Title: Rattus norvegicus Tap2 – Antigen peptide transporter 2

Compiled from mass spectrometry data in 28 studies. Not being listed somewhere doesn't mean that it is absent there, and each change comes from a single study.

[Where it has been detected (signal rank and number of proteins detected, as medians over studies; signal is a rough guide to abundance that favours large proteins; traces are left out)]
cultured neuronal cells: no. 1500 of 6300 (1 study)
glomerulus: no. 1700 of 6200 (1 study)
blood: no. 810 of 1400 (1 study)
lung: no. 1600 of 5100 (3 studies, 1200 to 1700)
PC12 cells: no. 1400 of 3600 (1 study)
heart: no. 2100 of 6400 (3 studies, 1200 to 2900)
spleen: no. 1500 of 2600 (1 study)
neurointermediate lobe of pituitary: no. 2500 of 7400 (2 studies, 2300 to 2700)
R28 cells: no. 1900 of 4200 (1 study)
kidney: no. 2500 of 6500 (2 studies, 1800 to 3300)
thymus: no. 2200 of 3800 (1 study)
kidney tubules: no. 2700 of 5900 (1 study)
liver: no. 2500 of 4100 (3 studies, 1700 to 2600)
spinal cord: no. 3000 of 6000 (2 studies, 2800 to 3300)
NR8383 cells: no. 3600 of 6000 (1 study)
frontal cortex: no. 4600 of 6700 (1 study)
INS-1E cells: no. 5900 of 10000 (1 study)

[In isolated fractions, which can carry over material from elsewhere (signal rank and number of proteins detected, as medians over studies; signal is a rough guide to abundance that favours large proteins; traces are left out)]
L6 myoblasts, membranes: no. 990 of 6200 (1 study)

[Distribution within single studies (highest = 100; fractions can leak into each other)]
lung 100, skeletal muscle 28, kidney 22, testis 11
fractions of INS-1E cells: membranes 100, whole 40, nucleus 21

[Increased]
angiotumoroid (tumor cells plus microvascular fragments) vs microvascular fragment spheroid, in angiotumoroids of primary rat breast tumor cells co-cultured with adipose-derived microvascular fragments in low-attachment culture vs spheroids of rat adipose-derived microvascular fragments grown in low-attachment culture: 1.7-fold (n=4)
NHE6 knockout vs wild type, in hippocampus of 8.5-month-old male rats: 1.5-fold (n=7)
Tbx18 transduction vs GFP transduction, in neonatal rat ventricular myocytes in culture: 2.8-fold (n=5)
cryoapplication spinal cord injury site vs intact (15 h), in spinal cord of adult Sprague-Dawley rats: 1.7-fold (n=2)

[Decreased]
spontaneously hypertensive vs normotensive Wistar Kyoto rats at 30 weeks, in cerebral arteries of spontaneously hypertensive rats vs cerebral arteries of Wistar Kyoto rats: 1.6-fold (n=4)
3 days of differentiation vs undifferentiated myoblasts, in membrane-enriched fraction of rat L6 myoblast cell line differentiated into myotubes: 1.5-fold (n=3)
7-day myotubes vs undifferentiated myoblasts, in membrane-enriched fraction of rat L6 myoblast cell line differentiated into myotubes: 1.7-fold (n=3)
dexamethasone vs untreated, both at 24 h, in primary liver sinusoidal endothelial cells from male Sprague Dawley rats, cultured on collagen: 1.3-fold (n=3)
dexamethasone plus IL-1β vs IL-1β alone, at 24 h, in primary liver sinusoidal endothelial cells from male Sprague Dawley rats, cultured on collagen: 1.4-fold (n=3)

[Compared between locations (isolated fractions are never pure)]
membrane fraction vs total lysate, in Rattus norvegicus INS-1E cells: 2-fold higher (n=3)
tubules vs glomeruli, after ex vivo perifusion, in Rattus norvegicus: 2.7-fold lower (n=3)
lung vs kidney, in Rattus norvegicus: 4.2-fold higher (n=4)